# Mus musculus Nlrc5, Protein NLRC5 [C3VPR6]

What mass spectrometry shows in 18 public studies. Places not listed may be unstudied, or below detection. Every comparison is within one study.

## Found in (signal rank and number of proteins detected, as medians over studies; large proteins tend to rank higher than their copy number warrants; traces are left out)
• CD8+ T cells; no. 3400 of 6700 (3 studies, 3000 to 5200)
• IMG microglial cells; no. 3800 of 8300 (1 study)
• γδT17 cells; no. 3300 of 6100 (1 study)
• B cells; no. 3700 of 7500 (1 study)
• cytotoxic T cells; no. 3500 of 6600 (3 studies, 3400 to 4700)
• NIH-3T3 cells; no. 3400 of 5700 (1 study)
• spinal cord macrophages; no. 4500 of 8400 (1 study)
• brain; no. 3900 of 5800 (1 study)
• lymph node T cells; no. 4400 of 7000 (1 study)

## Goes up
• primary B cells from mouse lymph nodes; activated vs naive: quantified only in Activated control (n=3)
• bone marrow-derived macrophages differentiated in vitro with M-CSF from C57BL/6J mice; LPS (10 ng/ml, 24 h) vs untreated: 8.2x (n=4)
• allograft tumors of mouse melanoma cells grown in C57BL/6 mice; Ndufs4 knockout vs non-targeting control: 2.6x (n=4)

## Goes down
• primary CD4+ T cells from mice transduced with an empty vector; CD3/CD28 activation for 48 h vs non-stimulated, empty vector: 1.5x (n=4)
• decellularized extracellular matrix of colon from mice; DSS colitis day 80 vs healthy: 4.7x (n=5)